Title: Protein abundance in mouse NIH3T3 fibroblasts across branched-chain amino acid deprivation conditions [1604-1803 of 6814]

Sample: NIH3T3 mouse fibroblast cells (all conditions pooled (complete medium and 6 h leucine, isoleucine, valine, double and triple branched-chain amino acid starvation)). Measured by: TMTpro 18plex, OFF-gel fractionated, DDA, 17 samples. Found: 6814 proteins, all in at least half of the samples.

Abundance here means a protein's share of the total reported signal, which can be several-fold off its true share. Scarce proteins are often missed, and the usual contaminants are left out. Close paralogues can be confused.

* Tspan3 – Tetraspanin-3 [A0A1L1SRJ4]: 0.012%
* Mad1l1 – Mitotic spindle assembly checkpoint protein MAD1 [Q9WTX8]: 0.012%
* Pin4 – Peptidyl-prolyl cis-trans isomerase NIMA-interacting 4 [Q9CWW6]: 0.012%
* Ubap2 – Ubiquitin-associated protein 2 [Q91VX2]: 0.012%
* Dpy30 – Protein dpy-30 homolog [Q99LT0]: 0.012%
* Tmed4 – Transmembrane emp24 domain-containing protein 4 [Q8R1V4]: 0.012%
* Pigs – GPI-anchor transamidase component PIGS [Q6PD26]: 0.012%
* Prpf4 – U4/U6 small nuclear ribonucleoprotein Prp4 [Q9DAW6]: 0.012%
* Btaf1 – B-TFIID TATA-box-binding protein-associated factor 1 [E9QAE3]: 0.012%
* Snrnp40 – U5 small nuclear ribonucleoprotein 40 kDa protein [Q6PE01]: 0.012%
* Brd4 – Bromodomain-containing protein 4 [Q9ESU6]: 0.012%
* Anp32e – Acidic leucine-rich nuclear phosphoprotein 32 family member E [P97822]: 0.012%
* Pfdn1 – Prefoldin 1 [Q9CQF7]: 0.012%
* Ehbp1l1 – EH domain-binding protein 1-like protein 1 [Q99MS7]: 0.012%
* Fhl2 – Four and a half LIM domains protein 2 [O70433]: 0.012%
* Nemf – Ribosome quality control complex subunit NEMF [Q8CCP0]: 0.012%
* Arfgef2 – Brefeldin A-inhibited guanine nucleotide-exchange protein 2 [A2A5R2]: 0.012%
* Dlgap5 – Disks large-associated protein 5 [Q8K4R9]: 0.012%
* Adrm1 – Proteasomal ubiquitin receptor ADRM1 [Q9JKV1]: 0.012%
* Ivd – Isovaleryl-CoA dehydrogenase, mitochondrial [Q9JHI5]: 0.012%
* Adh7 – All-trans-retinol dehydrogenase [NAD(+)] ADH7 [Q64437]: 0.012%
* Glod4 – Glyoxalase domain-containing protein 4 [Q9CPV4]: 0.012%
* Prkar1a – cAMP-dependent protein kinase type I-alpha regulatory subunit [Q9DBC7]: 0.012%
* Samm50 – Sorting and assembly machinery component 50 homolog [Q8BGH2]: 0.012%
* Mtch2 – Mitochondrial carrier homolog 2 [Q791V5]: 0.012%
* Ubqln1 – Ubiquilin-1 [Q8R317]: 0.012%
* Kif2c – Kinesin-like protein KIF2C [Q922S8]: 0.012%
* Fmnl3 – Formin-like protein 3 [Q6ZPF4]: 0.012%
* Cbfb – Core-binding factor subunit beta [Q08024]: 0.012%
* Arfgap2 – ADP-ribosylation factor GTPase-activating protein 2 [Q99K28]: 0.012%
* Snrpa1 – U2 small nuclear ribonucleoprotein A' [P57784]: 0.012%
* Ddx52 – Probable ATP-dependent RNA helicase DDX52 [Q8K301]: 0.012%
* Ahctf1 – Protein ELYS [Q8CJF7]: 0.012%
* Ppie – Peptidyl-prolyl cis-trans isomerase E [Q9QZH3]: 0.012%
* Acot2 – Acyl-coenzyme A thioesterase 2, mitochondrial [Q9QYR9]: 0.012%
* Sec23a – Protein transport protein SEC23 [E9Q1S3]: 0.012%
* Rpf2 – Ribosome production factor 2 homolog [G3X926]: 0.012%
* Cstf3 – Cleavage stimulation factor subunit 3 [Q99LI7]: 0.012%
* Jak1 – Tyrosine-protein kinase [B1ASP2]: 0.012%
* Ufl1 – E3 UFM1-protein ligase 1 [Q8CCJ3]: 0.011%
* Axl – Tyrosine-protein kinase receptor UFO [Q00993]: 0.011%
* Sec24c – Sec24-related gene family, member C (S. cerevisiae) [G3X972]: 0.011%
* 9530068E07Rik – RIKEN cDNA 9530068E07 gene [A0A0A0MQD4]: 0.011%
* Pck2 – phosphoenolpyruvate carboxykinase (GTP) [A0A0R4J0G0]: 0.011%
* Ppp4r2 – Serine/threonine-protein phosphatase 4 regulatory subunit 2 [Q0VGB7]: 0.011%
* Pcnp – PEST proteolytic signal-containing nuclear protein [Q6P8I4]: 0.011%
* Phf5a – PHD finger-like domain-containing protein 5A [P83870]: 0.011%
* Fam136a – Protein FAM136A [Q9CR98]: 0.011%
* Ptpn12 – Tyrosine-protein phosphatase non-receptor type 12 [P35831]: 0.011%
* Fat1 – FAT atypical cadherin 1 [A0A1L1SQU7]: 0.011%
* Ufd1 – Ubiquitin recognition factor in ER-associated degradation protein 1 [P70362]: 0.011%
* Rock1 – Rho-associated protein kinase 1 [P70335]: 0.011%
* Pak1 – Serine/threonine-protein kinase PAK 1 [O88643]: 0.011%
* Cotl1 – Coactosin-like protein [Q9CQI6]: 0.011%
* Srsf10 – Serine/arginine-rich-splicing factor 10 [Q3TFP0]: 0.011%
* Snx3 – Sorting nexin-3 [Q78ZM0]: 0.011%
* Yars2 – Tyrosine--tRNA ligase, mitochondrial [Q8BYL4]: 0.011%
* Crkl – Crk-like protein [P47941]: 0.011%
* Ndufv1 – NADH dehydrogenase [ubiquinone] flavoprotein 1, mitochondrial [D3YUM1]: 0.011%
* Slc38a1 – Sodium-coupled neutral amino acid symporter 1 [Q8K2P7]: 0.011%
* Ccdc124 – Coiled-coil domain-containing protein 124 [Q9D8X2]: 0.011%
* Stam2 – Signal transducing adapter molecule 2 [O88811]: 0.011%
* Akap8 – A-kinase anchor protein 8 [Q9DBR0]: 0.011%
* Idh3g – Isocitrate dehydrogenase [NAD] subunit gamma 1, mitochondrial [P70404]: 0.011%
* Pvr – Poliovirus receptor [Q8K094]: 0.011%
* Lims1 – LIM and senescent cell antigen-like-containing domain protein [E9QP62]: 0.011%
* Mta1 – Metastasis-associated protein MTA1 [Q8K4B0]: 0.011%
* Plrg1 – Pleiotropic regulator 1 [Q922V4]: 0.011%
* Aqr – RNA helicase aquarius [A2AQA7]: 0.011%
* Trim47 – E3 ubiquitin-protein ligase TRIM47 [Q8C0E3]: 0.011%
* Gatad2b – Transcriptional repressor p66-beta [Q8VHR5]: 0.011%
* Slc25a1 – Tricarboxylate transport protein, mitochondrial [Q8JZU2]: 0.011%
* Sox9 – Transcription factor SOX-9 [Q04887]: 0.011%
* Mrpl39 – Large ribosomal subunit protein mL39 [Q9JKF7]: 0.011%
* Lzic – Protein LZIC [Q8K3C3]: 0.011%
* Rrp1b – Ribosomal RNA processing protein 1 homolog B [Q91YK2]: 0.011%
* Wdr75 – WD repeat-containing protein 75 [Q3U821]: 0.011%
* Glyr1 – Cytokine-like nuclear factor N-PAC [D3YYT1]: 0.011%
* Ak4 – Adenylate kinase 4, mitochondrial [Q9WUR9]: 0.011%
* Nsd2 – Histone-lysine N-methyltransferase NSD2 [Q8BVE8]: 0.011%
* Pcbp2 – Poly(rC)-binding protein 2 [Q61990]: 0.011%
* Nfic – Nuclear factor 1 [A0A1Y7VK55]: 0.011%
* Vamp7 – Vesicle-associated membrane protein 7 [P70280]: 0.011%
* Eif4e – Eukaryotic translation initiation factor 4E [P63073]: 0.011%
* Hnrnpul1 – Heterogeneous nuclear ribonucleoprotein U-like protein 1 [Q8VDM6]: 0.011%
* Nup153 – Nuclear pore complex protein Nup153 [E9Q3G8]: 0.011%
* Map4k4 – Mitogen-activated protein kinase kinase kinase kinase 4 [A0A0A6YW53]: 0.011%
* Safb2 – Scaffold attachment factor B2 [Q80YR5]: 0.011%
* Pcm1 – Pericentriolar material 1 protein [Q9R0L6]: 0.011%
* Utp11 – Probable U3 small nucleolar RNA-associated protein 11 [Q9CZJ1]: 0.011%
* Prkaca – cAMP-dependent protein kinase catalytic subunit alpha [P05132]: 0.011%
* Eny2 – Transcription and mRNA export factor ENY2 [Q9JIX0]: 0.011%
* Tkfc – Triokinase/FMN cyclase [Q8VC30]: 0.011%
* Ptk2 – non-specific protein-tyrosine kinase [A0A5F8MPY3]: 0.011%
* Abcd3 – ATP-binding cassette sub-family D member 3 [P55096]: 0.011%
* Trmt2a – tRNA (uracil-5-)-methyltransferase homolog A [Q8BNV1]: 0.011%
* Rab34 – Ras-related protein Rab-34 [Q0PD20]: 0.011%
* Znf622 – Cytoplasmic 60S subunit biogenesis factor ZNF622 [Q91VY9]: 0.011%
* Lclat1 – Lysocardiolipin acyltransferase 1 [Q3UN02]: 0.011%
* Kpna4 – Importin subunit alpha-3 [O35343]: 0.011%
* Mrps22 – Small ribosomal subunit protein mS22 [Q9CXW2]: 0.011%
* Nup62 – Nuclear pore glycoprotein p62 [Q63850]: 0.011%
* Wbp11 – WW domain-binding protein 11 [Q923D5]: 0.011%
* Lsg1 – Large subunit GTPase 1 homolog [Q3UM18]: 0.011%
* Nol11 – Nucleolar protein 11 [Q8BJW5]: 0.011%
* Tsnax – Translin-associated protein X [Q9QZE7]: 0.011%
* Ubr5 – E3 ubiquitin-protein ligase UBR5 [A0A2I3BQS6]: 0.011%
* Ppan – Suppressor of SWI4 1 homolog [Q91YU8]: 0.011%
* Gfus – GDP-L-fucose synthase [P23591]: 0.011%
* Ngdn – Neuroguidin [Q9DB96]: 0.011%
* Daam1 – Disheveled-associated activator of morphogenesis 1 [Q8BPM0]: 0.011%
* Notch2 – Neurogenic locus notch homolog protein 2 [O35516]: 0.011%
* Dusp9 – Dual specificity protein phosphatase [Q7TNL7]: 0.011%
* Ube2z – Ubiquitin-conjugating enzyme E2 Z [Q3UE37]: 0.011%
* Ttc1 – Tetratricopeptide repeat protein 1 [Q91Z38]: 0.011%
* Pcmt1 – Protein-L-isoaspartate O-methyltransferase [E0CYV0]: 0.011%
* Vps13a – Intermembrane lipid transfer protein VPS13A [Q5H8C4]: 0.011%
* Pum2 – Pumilio homolog 2 [Q3TQ29]: 0.011%
* Aqp1 – Aquaporin-1 [Q02013]: 0.011%
* Lss – Lanosterol synthase [Q8BLN5]: 0.011%
* Atrx – Transcriptional regulator ATRX [Q61687]: 0.011%
* Zc3h18 – Zinc finger CCCH domain-containing protein 18 [G3X8T2]: 0.011%
* Ppm1b – protein-serine/threonine phosphatase [Q99NF7]: 0.011%
* Drg1 – Developmentally-regulated GTP-binding protein 1 [P32233]: 0.011%
* Gigyf2 – GRB10-interacting GYF protein 2 [G3UYG6]: 0.011%
* Ak3 – GTP:AMP phosphotransferase AK3, mitochondrial [Q9WTP7]: 0.011%
* Ctnnb1 – Catenin beta-1 [Q02248]: 0.011%
* Acsl5 – Long-chain-fatty-acid--CoA ligase 5 [Q8JZR0]: 0.011%
* Txndc12 – Thioredoxin domain-containing protein 12 [Q9CQU0]: 0.011%
* Nsdhl – Sterol-4-alpha-carboxylate 3-dehydrogenase, decarboxylating [Q9R1J0]: 0.011%
* Nip7 – 60S ribosome subunit biogenesis protein NIP7 homolog [Q9CXK8]: 0.011%
* H1-1 – Histone H1.1 [P43275]: 0.011%
* Cert1 – Ceramide transfer protein [Q9EQG9]: 0.011%
* Ankfy1 – Rabankyrin-5 [Q810B6]: 0.011%
* Gprc5a – Retinoic acid-induced protein 3 [Q8BHL4]: 0.011%
* Rrm2 – Ribonucleoside-diphosphate reductase subunit M2 [P11157]: 0.011%
* Clpx – ATP-dependent Clp protease ATP-binding subunit clpX-like, mitochondrial [Q6P8N8]: 0.011%
* Acadsb – Short/branched chain specific acyl-CoA dehydrogenase, mitochondrial [Q9DBL1]: 0.011%
* Cstf1 – Cleavage stimulation factor subunit 1 [Q99LC2]: 0.011%
* Gns – N-acetylglucosamine-6-sulfatase [Q8BFR4]: 0.011%
* Rpap3 – RNA polymerase II-associated protein 3 [Q9D706]: 0.011%
* Fam98b – Protein FAM98B [Q80VD1]: 0.011%
* Thbd – Thrombomodulin [P15306]: 0.011%
* Parp3 – Protein mono-ADP-ribosyltransferase PARP3 [Q3ULW8]: 0.011%
* Chd1 – Chromodomain-helicase-DNA-binding protein 1 [P40201]: 0.011%
* Eps15l1 – Epidermal growth factor receptor substrate 15-like 1 [Q60902]: 0.011%
* Ube2c – Ubiquitin-conjugating enzyme E2 C [Q9D1C1]: 0.011%
* Gnb2 – Guanine nucleotide-binding protein G(I)/G(S)/G(T) subunit beta-2 [E9QKR0]: 0.011%
* Nudt5 – ADP-sugar pyrophosphatase [Q9JKX6]: 0.011%
* Ogfr – Opioid growth factor receptor [Q99PG2]: 0.011%
* Sh3bgrl3 – SH3 domain-binding glutamic acid-rich-like protein 3 [Q91VW3]: 0.011%
* Cpsf2 – Cleavage and polyadenylation specificity factor subunit 2 [O35218]: 0.011%
* Taf15 – TAF15 RNA polymerase II, TATA box binding protein (TBP)-associated factor [Q8BQ46]: 0.011%
* Ddx56 – Probable ATP-dependent RNA helicase DDX56 [Q9D0R4]: 0.01%
* Kif23 – Kinesin-like protein KIF23 [E9Q5G3]: 0.01%
* Cc2d1b – Coiled-coil and C2 domain-containing protein 1B [Q8BRN9]: 0.01%
* Rnf20 – E3 ubiquitin-protein ligase BRE1A [Q5DTM8]: 0.01%
* Tomm5 – Mitochondrial import receptor subunit TOM5 homolog [B1AXP6]: 0.01%
* Ermp1 – Endoplasmic reticulum metallopeptidase 1 [Q3UVK0]: 0.01%
* Trip13 – Pachytene checkpoint protein 2 homolog [Q3UA06]: 0.01%
* Tial1 – Nucleolysin TIAR [P70318]: 0.01%
* Rrp1 – Ribosomal RNA processing protein 1 homolog A [P56183]: 0.01%
* Uba3 – NEDD8-activating enzyme E1 catalytic subunit [Q8C878]: 0.01%
* Sltm – SAFB-like transcription modulator [Q8CH25]: 0.01%
* Jpt1 – Jupiter microtubule associated homolog 1 [P97825]: 0.01%
* Klb – Beta-klotho [Q99N32]: 0.01%
* Dnajc1 – DnaJ homolog subfamily C member 1 [Q61712]: 0.01%
* Mdc1 – Mediator of DNA damage checkpoint protein 1 [Q5PSV9]: 0.01%
* Cpt1a – Carnitine O-palmitoyltransferase 1, liver isoform [P97742]: 0.01%
* Pafah1b2 – Platelet-activating factor acetylhydrolase IB subunit alpha2 [A0A1L1SVK0]: 0.01%
* Nek7 – Serine/threonine-protein kinase Nek7 [Q9ES74]: 0.01%
* Prim1 – DNA primase small subunit [P20664]: 0.01%
* Myh14 – Myosin-14 [Q6URW6]: 0.01%
* Src – Proto-oncogene tyrosine-protein kinase Src [P05480]: 0.01%
* Lsm6 – U6 snRNA-associated Sm-like protein LSm6 [P62313]: 0.01%
* Usp24 – ubiquitinyl hydrolase 1 [E9PV45]: 0.01%
* FAM120A – Constitutive coactivator of PPAR-gamma-like protein 1 [Q6A0A9]: 0.01%
* Myo6 – Unconventional myosin-VI [E9Q175]: 0.01%
* Lrpap1 – Alpha-2-macroglobulin receptor-associated protein [P55302]: 0.01%
* Ylpm1 – YLP motif-containing protein 1 [D3YWX2]: 0.01%
* Prkaa1 – Acetyl-CoA carboxylase kinase [Q3TUQ7]: 0.01%
* Tns3 – Tensin-3 [Q5SSZ5]: 0.01%
* Spata5 – vesicle-fusing ATPase [A0A0A0MQ80]: 0.01%
* Ddx47 – RNA helicase [A0A0N4SVT1]: 0.01%
* Kif15 – Kinesin-like protein KIF15 [Q6P9L6]: 0.01%
* Sumo2 – Small ubiquitin-related modifier 2 [H7BWX9]: 0.01%
* Emg1 – Ribosomal RNA small subunit methyltransferase NEP1 [O35130]: 0.01%
* Ago2 – Protein argonaute-2 [Q8CJG0]: 0.01%
* Nrbp1 – Nuclear receptor-binding protein [Q99J45]: 0.01%
* Rbm22 – Pre-mRNA-splicing factor RBM22 [Q8BHS3]: 0.01%
* Paip1 – Polyadenylate-binding protein-interacting protein 1 [F6Y616]: 0.01%
* Ankh – Mineralization regulator ANKH [Q9JHZ2]: 0.01%
* Cryz – Quinone oxidoreductase [P47199]: 0.01%
* Srsf4 – Serine/arginine-rich-splicing factor 4 [Q542V3]: 0.01%
* Uck2 – Uridine-cytidine kinase 2 [Q99PM9]: 0.01%
* Elmo2 – Engulfment and cell motility protein 2 [Q8BHL5]: 0.01%
* Rrp7a – Ribosomal RNA-processing protein 7 homolog A [Q9D1C9]: 0.01%
* Sacm1l – Phosphatidylinositol-3-phosphatase SAC1 [Q9EP69]: 0.01%
* Ddt – D-dopachrome decarboxylase [O35215]: 0.01%
* Dock1 – Dedicator of cytokinesis protein 1 [Q8BUR4]: 0.01%